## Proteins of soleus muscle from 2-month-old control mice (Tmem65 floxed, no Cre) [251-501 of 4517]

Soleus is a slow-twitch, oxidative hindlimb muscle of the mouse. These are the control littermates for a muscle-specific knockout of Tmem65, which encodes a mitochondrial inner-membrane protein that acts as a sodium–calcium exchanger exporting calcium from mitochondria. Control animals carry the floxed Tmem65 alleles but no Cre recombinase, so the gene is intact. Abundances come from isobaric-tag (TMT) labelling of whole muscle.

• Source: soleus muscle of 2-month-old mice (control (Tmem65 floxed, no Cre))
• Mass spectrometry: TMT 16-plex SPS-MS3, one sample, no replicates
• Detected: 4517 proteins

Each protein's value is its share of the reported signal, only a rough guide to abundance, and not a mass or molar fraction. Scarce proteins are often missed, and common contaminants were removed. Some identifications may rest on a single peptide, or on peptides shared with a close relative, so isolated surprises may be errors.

Gdi2 (Rab GDP dissociation inhibitor beta): 0.075%; Pdlim5 (PDZ and LIM domain protein 5): 0.075%; Coq9 (Ubiquinone biosynthesis protein COQ9, mitochondrial): 0.075%; Ablim1 (Actin-binding LIM protein 1): 0.074%; Hspb6 (Heat shock protein beta-6): 0.074%; Myh10 (Myosin-10): 0.074%; Decr1 (2,4-dienoyl-CoA reductase [(3E)-enoyl-CoA-producing], mitochondrial): 0.074%; Nme2 (Nucleoside diphosphate kinase B): 0.074%; Ndufs4 (NADH dehydrogenase [ubiquinone] iron-sulfur protein 4, mitochondrial): 0.073%; Glud1 (Glutamate dehydrogenase 1, mitochondrial): 0.072%; Pcca (Propionyl-CoA carboxylase alpha chain, mitochondrial): 0.072%; Stac3 (SH3 and cysteine-rich domain-containing protein 3): 0.072%.
Adss1 (Adenylosuccinate synthetase isozyme 1): 0.072%; Gstm1 (Glutathione S-transferase Mu 1): 0.072%; Slmap (Sarcolemmal membrane-associated protein): 0.072%; Dhrs4 (Dehydrogenase/reductase SDR family member 4): 0.071%; Dnm1l (Dynamin-1-like protein): 0.07%; Uba1 (Ubiquitin-like modifier-activating enzyme 1): 0.07%; H4c1 (Histone H4): 0.07%; Cfl2 (Cofilin-2): 0.069%; Ampd1 (AMP deaminase 1): 0.069%; Canx (Calnexin): 0.068%; Padi2 (Protein-arginine deiminase type-2): 0.068%; Atp1b1 (Sodium/potassium-transporting ATPase subunit beta-1): 0.068%.
Rpl18a (Large ribosomal subunit protein eL20): 0.067%; Dlst (Dihydrolipoyllysine-residue succinyltransferase component of 2-oxoglutarate dehydrogenase complex, mitochondrial): 0.067%; Ndufb11 (NADH dehydrogenase [ubiquinone] 1 beta subcomplex subunit 11, mitochondrial): 0.067%; Phb1 (Prohibitin 1): 0.067%; Ndufa5 (NADH dehydrogenase [ubiquinone] 1 alpha subcomplex subunit 5): 0.066%; Dars1 (Aspartate--tRNA ligase, cytoplasmic): 0.066%; Ogn (Mimecan): 0.065%; Acyp2 (Acylphosphatase-2): 0.065%; Gyg1 (Glycogenin-1): 0.065%; St13 (Hsc70-interacting protein): 0.064%; Hmgb1 (High mobility group protein B1): 0.064%; Psmd1 (26S proteasome non-ATPase regulatory subunit 1): 0.064%.
Rps3 (Small ribosomal subunit protein uS3): 0.064%; Ndufa12 (NADH dehydrogenase [ubiquinone] 1 alpha subcomplex subunit 12): 0.064%; Vdac2 (Non-selective voltage-gated ion channel VDAC2): 0.064%; Rpl6 (Large ribosomal subunit protein eL6): 0.064%; Slc25a11 (Mitochondrial 2-oxoglutarate/malate carrier protein): 0.064%; Cox7c (Cytochrome c oxidase subunit 7C, mitochondrial): 0.064%; Cd36 (Platelet glycoprotein 4): 0.063%; Lmnb1 (Lamin-B1): 0.063%; Npm1 (Nucleophosmin): 0.063%; Rps11 (Small ribosomal subunit protein uS17): 0.063%; Capzb (F-actin-capping protein subunit beta): 0.063%; Kng1 (Kininogen-1): 0.063%.
Acot13 (Acyl-coenzyme A thioesterase 13): 0.063%; Taldo1 (Transaldolase): 0.062%; Serbp1 (SERPINE1 mRNA-binding protein 1): 0.062%; Ola1 (Obg-like ATPase 1): 0.062%; Cfl1 (Cofilin-1): 0.062%; Rtn4 (Reticulon-4): 0.062%; Fn1 (Fibronectin): 0.061%; Mthfd1 (C-1-tetrahydrofolate synthase, cytoplasmic): 0.061%; Cacna1s (Voltage-dependent L-type calcium channel subunit alpha-1S): 0.061%; Ddb1 (DNA damage-binding protein 1): 0.061%; Csrp3 (Cysteine and glycine-rich protein 3): 0.061%; Ppia (Peptidyl-prolyl cis-trans isomerase A): 0.061%.
Klhl40 (Kelch-like protein 40): 0.061%; Casq2 (Calsequestrin-2): 0.06%; Ndrg2 (Protein NDRG2): 0.06%; Psma1 (Proteasome subunit alpha type-1): 0.06%; Ndufs8 (NADH dehydrogenase [ubiquinone] iron-sulfur protein 8, mitochondrial): 0.06%; Ndufb9 (NADH dehydrogenase [ubiquinone] 1 beta subcomplex subunit 9): 0.06%; Cavin2 (Caveolae-associated protein 2): 0.059%; Cox6c (Cytochrome c oxidase subunit 6C): 0.059%; Tln2 (Talin-2): 0.059%; Gys1 (Glycogen [starch] synthase, muscle): 0.059%; Uqcrb (Cytochrome b-c1 complex subunit 7): 0.059%; Vapb (Vesicle-associated membrane protein-associated protein B): 0.059%.
Idh1 (Isocitrate dehydrogenase [NADP] cytoplasmic): 0.059%; Hnrnpk (Heterogeneous nuclear ribonucleoprotein K): 0.058%; Lonp1 (Lon protease homolog, mitochondrial): 0.058%; Macrod1 (ADP-ribose glycohydrolase MACROD1): 0.058%; Slc25a20 (Mitochondrial carnitine/acylcarnitine carrier protein): 0.058%; Cisd1 (CDGSH iron-sulfur domain-containing protein 1): 0.057%; Psmd13 (26S proteasome non-ATPase regulatory subunit 13): 0.057%; Rpl23a (Large ribosomal subunit protein uL23): 0.057%; Psmc2 (26S proteasome regulatory subunit 7): 0.057%; H1-4 (Histone H1.4): 0.056%; Fmod (Fibromodulin): 0.056%; Dnajb4 (DnaJ homolog subfamily B member 4): 0.056%.
Rpl7 (Large ribosomal subunit protein uL30): 0.056%; Casq1 (Calsequestrin-1): 0.056%; Serpinh1 (Serpin H1): 0.056%; Cox5b (Cytochrome c oxidase subunit 5B, mitochondrial): 0.056%; Ehd2 (EH domain-containing protein 2): 0.056%; Jph1 (Junctophilin-1): 0.056%; Gsto1 (Glutathione S-transferase omega-1): 0.055%; Uqcrq (Cytochrome b-c1 complex subunit 8): 0.055%; Ahcy (Adenosylhomocysteinase): 0.055%; Scp2 (Sterol carrier protein 2): 0.055%; Cav1 (Caveolin-1): 0.055%; Zfyve19 (Abscission/NoCut checkpoint regulator): 0.054%.
Vapa (Vesicle-associated membrane protein-associated protein A): 0.054%; Rps4x (Small ribosomal subunit protein eS4): 0.054%; Bdh1 (D-beta-hydroxybutyrate dehydrogenase, mitochondrial): 0.054%; Aars1 (Alanine--tRNA ligase, cytoplasmic): 0.054%; Ephx2 (Bifunctional epoxide hydrolase 2): 0.054%; Ndufc2 (NADH dehydrogenase [ubiquinone] 1 subunit C2): 0.054%; Cand2 (Cullin-associated NEDD8-dissociated protein 2): 0.054%; Ndufb10 (NADH dehydrogenase [ubiquinone] 1 beta subcomplex subunit 10): 0.054%; Rpl7a (Large ribosomal subunit protein eL8): 0.054%; Hsp90aa1 (Heat shock protein HSP 90-alpha): 0.053%; Ndufv2 (NADH dehydrogenase [ubiquinone] flavoprotein 2, mitochondrial): 0.053%; Actn4 (Alpha-actinin-4): 0.053%.
Clybl (Citramalyl-CoA lyase, mitochondrial): 0.053%; Eef1b (Elongation factor 1-beta): 0.053%; Ktn1 (Kinectin): 0.053%; Fga (Fibrinogen alpha chain): 0.053%; Ppp2r1a (Serine/threonine-protein phosphatase 2A 65 kDa regulatory subunit A alpha isoform): 0.053%; H1-5 (Histone H1.5): 0.052%; Rpl4 (Large ribosomal subunit protein uL4): 0.052%; Gc (Vitamin D-binding protein): 0.052%; Prdx5 (Peroxiredoxin-5, mitochondrial): 0.052%; Cyc1 (Cytochrome c1, heme protein, mitochondrial): 0.051%; Cdh13 (Cadherin-13): 0.051%; Pdlim3 (PDZ and LIM domain protein 3): 0.051%.
Atp5f1d (ATP synthase F(1) complex subunit delta, mitochondrial): 0.051%; Fxr1 (RNA-binding protein FXR1): 0.051%; Ndufs6 (NADH dehydrogenase [ubiquinone] iron-sulfur protein 6, mitochondrial): 0.05%; Snta1 (Alpha-1-syntrophin): 0.05%; Svil (Supervillin): 0.05%; Ctsd (Cathepsin D): 0.05%; Aldh2 (Aldehyde dehydrogenase, mitochondrial): 0.049%; Psma4 (Proteasome subunit alpha type-4): 0.049%; Nsfl1c (NSFL1 cofactor p47): 0.049%; Cct2 (T-complex protein 1 subunit beta): 0.049%; Nexn (Nexilin): 0.049%; Uso1 (General vesicular transport factor p115): 0.049%.
Afg3l2 (Mitochondrial inner membrane m-AAA protease component AFG3L2): 0.049%; Samm50 (Sorting and assembly machinery component 50 homolog): 0.049%; Xirp2 (Xin actin-binding repeat-containing protein 2): 0.049%; Ipo5 (Importin-5): 0.048%; Atp1a1 (Sodium/potassium-transporting ATPase subunit alpha-1): 0.048%; Rps2 (Small ribosomal subunit protein uS5): 0.048%; Tagln (Transgelin): 0.048%; Atp5f1e (ATP synthase F(1) complex subunit epsilon, mitochondrial): 0.048%; Hspb7 (Heat shock protein beta-7): 0.048%; Ddx1 (ATP-dependent RNA helicase DDX1): 0.048%; Stim1 (Stromal interaction molecule 1): 0.048%; Mvp (Major vault protein): 0.048%.
Adsl (Adenylosuccinate lyase): 0.048%; Tpp2 (Tripeptidyl-peptidase 2): 0.048%; Psmd2 (26S proteasome non-ATPase regulatory subunit 2): 0.048%; Rpl5 (Large ribosomal subunit protein uL18): 0.047%; Yars1 (Tyrosine--tRNA ligase, cytoplasmic): 0.047%; Atp5me (ATP synthase F(0) complex subunit e, mitochondrial): 0.047%; Rpsa (Small ribosomal subunit protein uS2): 0.047%; Cavin4 (Caveolae-associated protein 4): 0.047%; Pacsin3 (Protein kinase C and casein kinase II substrate protein 3): 0.047%; Bpgm (Bisphosphoglycerate mutase): 0.047%; Myo18a (Unconventional myosin-XVIIIa): 0.047%; Serpinf1 (Pigment epithelium-derived factor): 0.047%.
Rplp0 (Large ribosomal subunit protein uL10): 0.047%; Thbs4 (Thrombospondin-4): 0.046%; Psmd3 (26S proteasome non-ATPase regulatory subunit 3): 0.046%; Opa1 (Dynamin-like GTPase OPA1, mitochondrial): 0.046%; Gfm1 (Elongation factor G, mitochondrial): 0.046%; Rsu1 (Ras suppressor protein 1): 0.046%; Pbxip1 (Pre-B-cell leukemia transcription factor-interacting protein 1): 0.046%; Gbe1 (1,4-alpha-glucan-branching enzyme): 0.046%; Dnaja4 (DnaJ homolog subfamily A member 4): 0.046%; Lmod3 (Leiomodin-3): 0.045%; H1-2 (Histone H1.2): 0.045%; Fhl3 (Four and a half LIM domains protein 3): 0.045%.
Ndufb4 (NADH dehydrogenase [ubiquinone] 1 beta subcomplex subunit 4): 0.045%; Calu (Calumenin): 0.045%; Hsdl2 (Hydroxysteroid dehydrogenase-like protein 2): 0.045%; Prdx2 (Peroxiredoxin-2): 0.045%; Ppa1 (Inorganic pyrophosphatase): 0.045%; Tecr (Very-long-chain enoyl-CoA reductase): 0.045%; Ywhah (14-3-3 protein eta): 0.044%; Eif4g1 (Eukaryotic translation initiation factor 4 gamma 1): 0.044%; Rpl28 (Large ribosomal subunit protein eL28): 0.044%; Prep (Prolyl endopeptidase): 0.044%; Col24a1 (Collagen alpha-1(XXIV) chain): 0.044%; Ndufb5 (NADH dehydrogenase [ubiquinone] 1 beta subcomplex subunit 5, mitochondrial): 0.044%.
Tomm70 (Mitochondrial import receptor subunit TOM70): 0.044%; Arpc2 (Actin-related protein 2/3 complex subunit 2): 0.043%; Ahsg (Alpha-2-HS-glycoprotein): 0.043%; Rps16 (Small ribosomal subunit protein uS9): 0.043%; Iars2 (Isoleucine--tRNA ligase, mitochondrial): 0.043%; Tpt1 (Translationally-controlled tumor protein): 0.043%; Nampt (Nicotinamide phosphoribosyltransferase): 0.043%; Psmc6 (26S proteasome regulatory subunit 10B): 0.043%; Tkt (Transketolase): 0.043%; Rpl23 (Large ribosomal subunit protein uL14): 0.043%; Pitrm1 (Presequence protease, mitochondrial): 0.043%; Ca2 (Carbonic anhydrase 2): 0.042%.
Tmod4 (Tropomodulin-4): 0.042%; Prkar2a (cAMP-dependent protein kinase type II-alpha regulatory subunit): 0.042%; Psma7 (Proteasome subunit alpha type-7): 0.042%; Pgm5 (Phosphoglucomutase-like protein 5): 0.042%; Rpl32 (Large ribosomal subunit protein eL32): 0.042%; Rpl3 (Large ribosomal subunit protein uL3): 0.042%; Ppp1r3a (Protein phosphatase 1 regulatory subunit 3A): 0.042%; Rtcb (RNA-splicing ligase RtcB homolog): 0.042%; Synpo (Synaptopodin): 0.042%; Hibch (3-hydroxyisobutyryl-CoA hydrolase, mitochondrial): 0.042%; Atpsckmt (ATP synthase subunit C lysine N-methyltransferase): 0.042%; Mmut (Methylmalonyl-CoA mutase, mitochondrial): 0.042%.
Phpt1 (14 kDa phosphohistidine phosphatase): 0.042%; Rpl29 (Large ribosomal subunit protein eL29): 0.042%; Capn1 (Calpain-1 catalytic subunit): 0.041%; Pa2g4 (Proliferation-associated protein 2G4): 0.041%; Cct4 (T-complex protein 1 subunit delta): 0.041%; Tuba4a (Tubulin alpha-4A chain): 0.041%; Cct7 (T-complex protein 1 subunit eta): 0.041%; Csde1 (Cold shock domain-containing protein E1): 0.041%; Myl6 (Myosin light polypeptide 6): 0.04%; Aspn (Asporin): 0.04%; Dnaja2 (DnaJ homolog subfamily A member 2): 0.04%; Fkbp3 (Peptidyl-prolyl cis-trans isomerase FKBP3): 0.04%.
Prdx6 (Peroxiredoxin-6): 0.04%; Rpl12 (Large ribosomal subunit protein uL11): 0.04%; Col4a1 (Collagen alpha-1(IV) chain): 0.04%; Grpel1 (GrpE protein homolog 1, mitochondrial): 0.04%; Oplah (5-oxoprolinase): 0.04%; Hnrnpa2b1 (Heterogeneous nuclear ribonucleoproteins A2/B1): 0.04%; Txn (Thioredoxin): 0.04%; Akr1a1 (Aldo-keto reductase family 1 member A1): 0.04%; Hhatl (Protein-cysteine N-palmitoyltransferase HHAT-like protein): 0.04%; Atic (Bifunctional purine biosynthesis protein ATIC): 0.04%; Gart (Trifunctional purine biosynthetic protein adenosine-3): 0.04%; Mapt (Microtubule-associated protein tau): 0.039%.
Ywhaz (14-3-3 protein zeta/delta): 0.039%; Flnb (Filamin-B): 0.039%; Glo1 (Lactoylglutathione lyase): 0.039%; Kpnb1 (Importin subunit beta-1): 0.039%; Cast (Calpastatin): 0.039%; Tmem38a (Trimeric intracellular cation channel type A): 0.039%; Nid2 (Nidogen-2): 0.039%; Pdcd5 (Programmed cell death protein 5): 0.039%; Hnrnpc (Heterogeneous nuclear ribonucleoproteins C1/C2): 0.039%; Ndufa13 (NADH dehydrogenase [ubiquinone] 1 alpha subcomplex subunit 13): 0.039%; Rpn1 (Dolichyl-diphosphooligosaccharide--protein glycosyltransferase subunit 1): 0.039%; Ube2n (Ubiquitin-conjugating enzyme E2 N): 0.039%.
Ndufb7 (NADH dehydrogenase [ubiquinone] 1 beta subcomplex subunit 7): 0.039%; Gmpr (GMP reductase 1): 0.039%; Psmc3 (26S proteasome regulatory subunit 6A): 0.038%; Pafah1b1 (Platelet-activating factor acetylhydrolase IB subunit beta): 0.038%; Ide (Insulin-degrading enzyme): 0.038%; Rpl8 (Large ribosomal subunit protein uL2): 0.038%; Letm1 (Mitochondrial proton/calcium exchanger protein): 0.038%; Cap2 (Adenylyl cyclase-associated protein 2): 0.038%; Anxa11 (Annexin A11): 0.038%; Pdcd6ip (Programmed cell death 6-interacting protein): 0.037%; Cox7b (Cytochrome c oxidase subunit 7B, mitochondrial): 0.037%.